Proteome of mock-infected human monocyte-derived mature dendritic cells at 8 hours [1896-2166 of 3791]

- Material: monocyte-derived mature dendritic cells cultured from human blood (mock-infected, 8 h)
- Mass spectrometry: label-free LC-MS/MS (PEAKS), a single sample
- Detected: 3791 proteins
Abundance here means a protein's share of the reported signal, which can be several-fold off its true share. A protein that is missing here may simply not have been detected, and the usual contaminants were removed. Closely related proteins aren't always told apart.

Rank	Symbol	Protein	Share (ppm)
1896	ELMO2	Engulfment and cell motility protein 2	47
1897	ZCCHC8	Zinc finger CCHC domain-containing protein 8	47
1898	ABCF1	ATP-binding cassette sub-family F member 1	47
1899	DAD1	Dolichyl-diphosphooligosaccharide--protein glycosyltransferase subunit DAD1	47
1900	RAB3GAP2	Rab3 GTPase-activating protein non-catalytic subunit	47
1901	BST2	Bone marrow stromal antigen 2	47
1902	GGH	Gamma-glutamyl hydrolase	47
1903	GBP2	Guanylate-binding protein 2	47
1904	PLOD1	Procollagen-lysine,2-oxoglutarate 5-dioxygenase 1	47
1905	ADSL	Adenylosuccinate lyase	47
1906	ACOX3	Peroxisomal acyl-coenzyme A oxidase 3	47
1907	ITSN2	Intersectin-2	46
1908	SNRPF	Small nuclear ribonucleoprotein F	46
1909	SNRPA	U1 small nuclear ribonucleoprotein A	46
1910	STX11	Syntaxin-11	46
1911	BCKDK	Branched-chain alpha-ketoacid dehydrogenase kinase	46
1912	RIPK1	Receptor-interacting serine/threonine-protein kinase 1	46
1913	ANKRD44	Serine/threonine-protein phosphatase 6 regulatory ankyrin repeat subunit B	46
1914	NDUFB4	NADH dehydrogenase [ubiquinone] 1 beta subcomplex subunit 4	46
1915	AHCTF1	Protein ELYS	46
1916	RAB35	Ras-related protein Rab-35	46
1917	SEPHS1	Selenide, water dikinase 1	46
1918	RANBP3	Ran-binding protein 3	46
1919	ATP2B4	Plasma membrane calcium-transporting ATPase 4	46
1920	ESYT2	Extended synaptotagmin-2	46
1921	ABRAXAS2	BRISC complex subunit Abraxas 2	46
1922	ADGRB2	Adhesion G protein-coupled receptor B2	46
1923	ANXA4	Annexin A4	46
1924	SLC5A6	Sodium-dependent multivitamin transporter	46
1925	GYS1	Glycogen [starch] synthase, muscle	45
1926	NIT1	Deaminated glutathione amidase	45
1927	TBC1D2	TBC1 domain family member 2A	45
1928	RAD50	DNA repair protein RAD50	45
1929	VTI1B	Vesicle transport through interaction with t-SNAREs homolog 1B	45
1930	STAM2	Signal transducing adapter molecule 2	45
1931	SH3GL1	Endophilin-A2	45
1932	PFDN4	Prefoldin subunit 4	45
1933	CHMP2A	Charged multivesicular body protein 2a	45
1934	RNF114	E3 ubiquitin-protein ligase RNF114	45
1935	SF3B5	Splicing factor 3B subunit 5	45
1936	RETREG3	Reticulophagy regulator 3	45
1937	LNPEP	Leucyl-cystinyl aminopeptidase	45
1938	DNAJC8	DnaJ homolog subfamily C member 8	45
1939	MAN2B2	Alpha-mannosidase	44
1940	SNF8	Vacuolar-sorting protein SNF8	44
1941	UBE2V2	Ubiquitin-conjugating enzyme E2 variant 2	44
1942	FCER2	Low affinity immunoglobulin epsilon Fc receptor	44
1943	ATP2B3	Plasma membrane calcium-transporting ATPase 3	44
1944	STK26	Serine/threonine-protein kinase 26	44
1945	LEMD2	LEM domain-containing protein 2	44
1946	HACD3	Very-long-chain (3R)-3-hydroxyacyl-CoA dehydratase 3	44
1947	RER1	Protein RER1	44
1948	ALDH1B1	Aldehyde dehydrogenase X, mitochondrial	44
1949	RAB13	Ras-related protein Rab-13	44
1950	PPP2R2A	Serine/threonine-protein phosphatase 2A 55 kDa regulatory subunit B alpha isoform	44
1951	NDUFS8	NADH dehydrogenase [ubiquinone] iron-sulfur protein 8 mitochondrial	44
1952	RABGGTB	Geranylgeranyl transferase type-2 subunit beta	44
1953	RNF213	E3 ubiquitin-protein ligase RNF213	44
1954	GON7	EKC/KEOPS complex subunit GON7	43
1955	SEC24A	Protein transport protein Sec24A	43
1956	TP53I11	Tumor protein p53-inducible protein 11	43
1957	ARMT1	Damage-control phosphatase ARMT1	43
1958	TSC22D4	TSC22 domain family protein 4	43
1959	ABHD12	Lysophosphatidylserine lipase ABHD12	43
1960	GAR1	H/ACA ribonucleoprotein complex subunit 1	43
1961	NDUFB3	NADH dehydrogenase [ubiquinone] 1 beta subcomplex subunit 3	43
1962	RPIA	Ribose-5-phosphate isomerase	43
1963	TUBG1	Tubulin gamma-1 chain	43
1964	PTPN23	Tyrosine-protein phosphatase non-receptor type 23	43
1965	TIMM9	Mitochondrial import inner membrane translocase subunit Tim9	43
1966	RHOT2	Mitochondrial Rho GTPase 2	43
1967	PRKAA1	5'-AMP-activated protein kinase catalytic subunit alpha-1	43
1968	VAMP7	Vesicle-associated membrane protein 7	43
1969	SEC16A	Protein transport protein Sec16A	43
1970	TTC1	Tetratricopeptide repeat protein 1	43
1971	LIMA1	LIM domain and actin-binding protein 1	43
1972	CNBP	CCHC-type zinc finger nucleic acid binding protein	43
1973	SLTM	SAFB-like transcription modulator	43
1974	CCDC22	Coiled-coil domain-containing protein 22	43
1975	SRSF4	Serine/arginine-rich-splicing factor 4	43
1976	ADPRH	ADP-ribosylhydrolase ARH1	43
1977	SCAMP4	Secretory carrier-associated membrane protein 4	43
1978	KXD1	KxDL motif-containing protein 1	43
1979	TXLNA	Alpha-taxilin	43
1980	POGLUT1	Protein O-glucosyltransferase 1	43
1981	SPECC1	Cytospin-B	43
1982	TPMT	Thiopurine S-methyltransferase	43
1983	RBBP7	Histone-binding protein RBBP7	42
1984	CKAP5	Cytoskeleton-associated protein 5	42
1985	UMPS	Uridine 5'-monophosphate synthase	42
1986	CCDC93	Coiled-coil domain-containing protein 93	42
1987	ITPR2	Inositol 1,4,5-trisphosphate-gated calcium channel ITPR2	42
1988	LDAH	Lipid droplet-associated hydrolase	42
1989	PATL1	Protein PAT1 homolog 1	42
1990	TCF25	Ribosome quality control complex subunit TCF25	42
1991	MYL6B	Myosin light chain 6B	42
1992	GMPR2	GMP reductase	42
1993	DNAJC2	DnaJ homolog subfamily C member 2	42
1994	MRPS35	Small ribosomal subunit protein mS35	42
1995	UNC13D	Protein unc-13 homolog D	42
1996	MRRF	Ribosome-recycling factor, mitochondrial	42
1997	IFI16	Gamma-interferon-inducible protein 16	42
1998	TACO1	Translational activator of cytochrome c oxidase 1	42
1999	LSS	Lanosterol synthase	42
2000	HEXB	Beta-hexosaminidase subunit beta	42
2001	TIPRL	TIP41-like protein	42
2002	TIMM8A	Mitochondrial import inner membrane translocase subunit Tim8 A	42
2003	HGS	Hepatocyte growth factor-regulated tyrosine kinase substrate	42
2004	TCEA1	Transcription elongation factor A protein 1	41
2005	RABL6	Rab-like protein 6	41
2006	MTREX	Exosome RNA helicase MTR4	41
2007	VAV1	Proto-oncogene vav	41
2008	DFFA	DNA fragmentation factor subunit alpha	41
2009	MAP7D1	MAP7 domain-containing protein 1	41
2010	HEBP1	Heme-binding protein 1	41
2011	RAB3D	Ras-related protein Rab-3D	41
2012	PRKRA	Interferon-inducible double-stranded RNA-dependent protein kinase activator A	41
2013	PPP1R8	Nuclear inhibitor of protein phosphatase 1	41
2014	RRAS	Ras-related protein R-Ras	41
2015	YIPF5	Protein YIPF5	41
2016	ALOX5	Polyunsaturated fatty acid 5-lipoxygenase	41
2017	ZNF706	Zinc finger protein 706	41
2018	LXN	Latexin	41
2019	SLC30A7	Zinc transporter 7	41
2020	NEFH	Neurofilament heavy polypeptide	41
2021	COMMD2	COMM domain-containing protein 2	41
2022	IMMT	MICOS complex subunit MIC60	41
2023	SMU1	WD40 repeat-containing protein SMU1	41
2024	LUC7L3	Cisplatin resistance-associated overexpressed protein isoform CRA_b	40
2025	ADAM8	Disintegrin and metalloproteinase domain-containing protein 8	40
2026	HERC4	Probable E3 ubiquitin-protein ligase HERC4	40
2027	NDUFB11	NADH dehydrogenase [ubiquinone] 1 beta subcomplex subunit 11, mitochondrial	40
2028	RCC1	Regulator of chromosome condensation	40
2029	TBC1D15	TBC1 domain family member 15	40
2030	MX2	Interferon-induced GTP-binding protein Mx2	40
2031	PFAS	Phosphoribosylformylglycinamidine synthase	40
2032	GALE	UDP-glucose 4-epimerase	40
2033	DKC1	H/ACA ribonucleoprotein complex subunit DKC1	40
2034	HLA-F	HLA class I histocompatibility antigen, alpha chain F	40
2035	SMARCD2	SWI/SNF-related matrix-associated actin-dependent regulator of chromatin subfamily D member 2	40
2036	TRAFD1	TRAF-type zinc finger domain-containing protein 1	40
2037	MMS19	MMS19 nucleotide excision repair protein homolog	40
2038	UFSP2	Ufm1-specific protease 2	40
2039	LMF2	Lipase maturation factor 2	40
2040	MEAK7	MTOR-associated protein MEAK7	40
2041	PLBD1	Phospholipase B-like 1	40
2042	NCBP2	Nuclear cap-binding protein subunit 2	40
2043	RETSAT	All-trans-retinol 13,14-reductase	39
2044	OXCT1	Succinyl-CoA:3-ketoacid coenzyme A transferase 1, mitochondrial	39
2045	ARAP1	Arf-GAP with Rho-GAP domain ANK repeat and PH domain-containing protein 1	39
2046	GLG1	Golgi apparatus protein 1	39
2047	TOMM40	Mitochondrial import receptor subunit TOM40 homolog	39
2048	SMC1A	Structural maintenance of chromosomes protein 1A	39
2049	RAPH1	Ras-associated and pleckstrin homology domains-containing protein 1	39
2050	RPS29	Small ribosomal subunit protein uS14	39
2051	PITPNM1	Membrane-associated phosphatidylinositol transfer protein 1	39
2052	TACC1	Transforming acidic coiled-coil-containing protein 1	39
2053	WDR11	WD repeat-containing protein 11	39
2054	PPP6R3	Serine/threonine-protein phosphatase 6 regulatory subunit 3	39
2055	GCLM	Glutamate--cysteine ligase regulatory subunit	39
2056	SSH1	Protein phosphatase Slingshot homolog 1	39
2057	STARD7	StAR-related lipid transfer protein 7, mitochondrial	39
2058	LMNA	Prelamin-A/C	39
2059	KIAA0930	Uncharacterized protein KIAA0930	39
2060	SH2B3	SH2B adapter protein 3	39
2061	DNM1L	Dynamin-1-like protein	39
2062	PURB	Transcriptional regulator protein Pur-beta	39
2063	DCPS	m7GpppX diphosphatase	39
2064	UBE2F	NEDD8-conjugating enzyme UBE2F	39
2065	GIMAP1	GTPase IMAP family member 1	38
2066	QNG1	Queuosine 5'-phosphate N-glycosylase/hydrolase	38
2067	FXR1	Fragile X mental retardation syndrome-related protein 1	38
2068	CCL17	C-C motif chemokine 17	38
2069	RAB34	Ras-related protein Rab-34	38
2070	NUP98	Nuclear pore complex protein Nup98-Nup96	38
2071	MCCC1	Methylcrotonoyl-CoA carboxylase subunit alpha, mitochondrial	38
2072	NDUFA7	NADH dehydrogenase [ubiquinone] 1 alpha subcomplex subunit 7	38
2073	COMMD3	COMM domain-containing protein 3	38
2074	PDPK1	3-phosphoinositide-dependent protein kinase 1	38
2075	STAT5B	Signal transducer and activator of transcription 5B	38
2076	PRPF6	Pre-mRNA-processing factor 6	38
2077	PRPF3	U4/U6 small nuclear ribonucleoprotein Prp3	38
2078	KPNA6	Importin subunit alpha-7	38
2079	CD99	CD99 antigen	38
2080	ANO6	Anoctamin-6	38
2081	SDSL	Serine dehydratase-like	38
2082	NDUFA13	NADH dehydrogenase [ubiquinone] 1 alpha subcomplex subunit 13	38
2083	TBC1D8	TBC1 domain family member 8	38
2084	RAB4A	Ras-related protein Rab-4A	37
2085	UBXN4	UBX domain-containing protein 4	37
2086	TDRD7	Tudor domain-containing protein 7	37
2087	TIA1	Nucleolysin TIA-1 isoform p40	37
2088	USP24	Ubiquitin carboxyl-terminal hydrolase 24	37
2089	ATP6AP1	V-type proton ATPase subunit S1	37
2090	OVCA2	Esterase OVCA2	37
2091	VPS53	Vacuolar protein sorting-associated protein 53 homolog	37
2092	NDUFA2	NADH dehydrogenase [ubiquinone] 1 alpha subcomplex subunit 2	37
2093	ATG4B	Cysteine protease ATG4B	37
2094	RASSF4	Ras association domain-containing protein 4	37
2095	RPRD1B	Regulation of nuclear pre-mRNA domain-containing protein 1B	37
2096	DNAJB12	DnaJ (Hsp40) homolog subfamily B member 12 isoform CRA_c	37
2097	ZZEF1	Zinc finger ZZ-type and EF-hand domain-containing protein 1	37
2098	MIEN1	Migration and invasion enhancer 1	37
2099	SMARCC1	SWI/SNF complex subunit SMARCC1	37
2100	EPS15L1	Epidermal growth factor receptor substrate 15-like 1	37
2101	DNAJC5	DnaJ homolog subfamily C member 5	37
2102	EIF2B5	Translation initiation factor eIF2B subunit epsilon	37
2103	STAU1	Double-stranded RNA-binding protein Staufen homolog 1	37
2104	MAP4	Microtubule-associated protein 4	37
2105	FHIP2A	FHF complex subunit HOOK interacting protein 2A	37
2106	PRKAA2	Non-specific serine/threonine protein kinase	37
2107	FHOD1	FH1/FH2 domain-containing protein 1	37
2108	PTGR1	Prostaglandin reductase 1	37
2109	TEX264	Testis-expressed protein 264	37
2110	TIMM50	Mitochondrial import inner membrane translocase subunit TIM50	37
2111	PXN	Paxillin	37
2112	RPS21	40S ribosomal protein S21	37
2113	DAPK1	Death-associated protein kinase 1	37
2114	GALNT2	Polypeptide N-acetylgalactosaminyltransferase 2	37
2115	ARHGAP4	Rho GTPase-activating protein 4	37
2116	GRIPAP1	GRIP1-associated protein 1	37
2117	ARF1	ADP-ribosylation factor 1	37
2118	NMRK1	Nicotinamide riboside kinase 1	36
2119	TRMT112	Multifunctional methyltransferase subunit TRM112-like protein	36
2120	TBCEL	Tubulin-specific chaperone cofactor E-like protein	36
2121	UBXN1	UBX domain-containing protein 1	36
2122	RBM4	RNA-binding protein 4	36
2123	VPS33B	Vacuolar protein sorting-associated protein 33B	36
2124	TIAL1	Nucleolysin TIAR	36
2125	CHID1	Chitinase domain-containing protein 1	36
2126	UBASH3B	Ubiquitin-associated and SH3 domain-containing protein B	36
2127	TNPO3	Transportin-3	36
2128	PPP2R5D	Serine/threonine-protein phosphatase 2A 56 kDa regulatory subunit delta isoform	36
2129	VPS41	Vacuolar protein sorting-associated protein 41 homolog	36
2130	RBPJ	Recombining binding protein suppressor of hairless	36
2131	SLC4A7	Anion exchange protein	36
2132	FGD2	FYVE, RhoGEF and PH domain-containing protein 2	36
2133	PPID	Peptidyl-prolyl cis-trans isomerase D	36
2134	BORCS6	BLOC-1-related complex subunit 6	36
2135	MYOF	Myoferlin	36
2136	TIAM1	Rho guanine nucleotide exchange factor TIAM1	36
2137	GIT2	ARF GTPase-activating protein GIT2	36
2138	KMO	Kynurenine 3-monooxygenase	36
2139	VDAC1	Non-selective voltage-gated ion channel VDAC1	35
2140	PNN	Pinin	35
2141	OGA	Protein O-GlcNAcase	35
2142	SLC12A9	Solute carrier family 12 member 9	35
2143	LUZP1	Leucine zipper protein 1	35
2144	TIMMDC1	Complex I assembly factor TIMMDC1, mitochondrial	35
2145	RIC8A	Chaperone Ric-8A	35
2146	IKBKB	Inhibitor of nuclear factor kappa-B kinase subunit beta	35
2147	TMED8	Protein TMED8	35
2148	OBSCN	Obscurin	35
2149	NLRC4	NLR family CARD domain-containing protein 4	35
2150	RPAP3	RNA polymerase II-associated protein 3	35
2151	TAB1	TGF-beta-activated kinase 1 and MAP3K7-binding protein 1	35
2152	GAB2	GRB2-associated-binding protein 2	35
2153	ALG1	Chitobiosyldiphosphodolichol beta-mannosyltransferase	35
2154	DIS3	Exosome complex exonuclease RRP44	35
2155	HSBP1	Heat shock factor-binding protein 1	35
2156	SPAG9	C-Jun-amino-terminal kinase-interacting protein 4	35
2157	MCMBP	Mini-chromosome maintenance complex-binding protein	35
2158	BCAT1	Branched-chain-amino-acid aminotransferase, cytosolic	35
2159	BORCS8	BLOC-1-related complex subunit 8	34
2160	ABCD1	ATP-binding cassette sub-family D member 1	34
2161	RIPK3	Receptor-interacting serine/threonine-protein kinase 3	34
2162	PDS5A	Sister chromatid cohesion protein PDS5 homolog A	34
2163	LARP1	La-related protein 1	34
2164	ABCD3	ATP-binding cassette sub-family D member 3	34
2165	PPP3CB	Serine/threonine-protein phosphatase 2B catalytic subunit beta isoform	34
2166	NCOA3	Nuclear receptor coactivator 3	34